## Homo sapiens SCN1B Sodium channel regulatory subunit beta-1

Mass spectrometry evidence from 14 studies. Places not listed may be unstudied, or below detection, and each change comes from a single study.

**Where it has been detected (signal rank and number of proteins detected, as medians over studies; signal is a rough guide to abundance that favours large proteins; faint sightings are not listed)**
• cerebellum  no. 1700 of 3700 (1 study)
• cerebral cortex  no. 2200 of 6100 (2 studies, 1800 to 2700)
• substantia nigra  no. 2200 of 5000 (2 studies, 2000 to 2300)
• temporal cortex  no. 2300 of 4800 (2 studies, 1900 to 2800)
• NT2-D1 cells  no. 2700 of 4800 (1 study)
• prefrontal cortex  no. 3600 of 8500 (1 study)
• frontal cortex  no. 2700 of 4100 (1 study)
• entorhinal cortex  no. 3000 of 4800 (1 study)
• white matter  no. 3800 of 6900 (1 study)
• CA1 region of hippocampus  no. 3400 of 5300 (1 study)
• perirhinal cortex  no. 3400 of 4900 (1 study)

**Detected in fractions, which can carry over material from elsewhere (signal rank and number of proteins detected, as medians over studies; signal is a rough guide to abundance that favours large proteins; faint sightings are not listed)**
• A549 cells, early endosomes (Homo sapiens with Influenza A virus)  no. 1600 of 7400 (1 study)
• A549 cells, late endosomes (Homo sapiens with Influenza A virus)  no. 1900 of 7200 (1 study)

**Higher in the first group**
• RSL3 vs vehicle (DMSO) — human HT-1080 fibrosarcoma cells — 1.5x (n=3)

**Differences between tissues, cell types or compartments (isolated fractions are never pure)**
• isolated cerebral vessels vs bulk cortical tissue — cortical brain tissue of healthy adult humans — 5.9x lower (n=4)